Phosphoenolpyruvate carboxylase (ppc) in Pseudomonas aeruginosa

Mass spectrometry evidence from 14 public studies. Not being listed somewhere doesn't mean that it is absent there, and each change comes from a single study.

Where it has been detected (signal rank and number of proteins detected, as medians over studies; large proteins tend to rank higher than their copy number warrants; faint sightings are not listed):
- cultured cells (Pseudomonas aeruginosa with Pseudomonas phage WCHPA-P1); no. 860 of 3400 (1 study)
- cultured cells; no. 910 of 2900 (12 studies, middle half 760 to 1100)
- pellicle biofilm; no. 920 of 1800 (1 study)
- cultured cells (Pseudomonas aeruginosa with Pseudomonas phage phiKZ); no. 1500 of 3000 (2 studies, 1400 to 1500)

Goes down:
- Pseudomonas aeruginosa clinical isolate LESB58 grown in cation-adjusted Mueller-Hinton broth; aztreonam (4 h) vs untreated 4 h control: 2× (n=4)
- Pseudomonas aeruginosa clinical isolate LESB58 grown in cation-adjusted Mueller-Hinton broth; piperacillin (4 h) vs untreated 4 h control: 1.8× (n=4)
- Pseudomonas aeruginosa UCBPP-PA14 cells in MOPS minimal medium; nutrient-replete growth vs 48 h nitrogen starvation: 2.3× (n=4)